## Aedes aegypti 14-3-3zeta, 14-3-3 protein zeta

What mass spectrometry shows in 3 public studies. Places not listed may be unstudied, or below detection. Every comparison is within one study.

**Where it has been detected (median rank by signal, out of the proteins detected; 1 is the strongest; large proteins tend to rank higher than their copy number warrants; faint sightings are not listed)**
- Aag-2 cells; rank 16 of 1400 (1 study)
- Aag-2 cells (Aedes aegypti with Chikungunya virus); rank 16 of 1300 (1 study)
- midgut; rank 66 of 2900 (1 study)
- testis (Aedes aegypti with Wolbachia pipientis); rank 150 of 2400 (1 study)
- embryo (Aedes aegypti with Wolbachia pipientis); rank 100 of 1000 (1 study)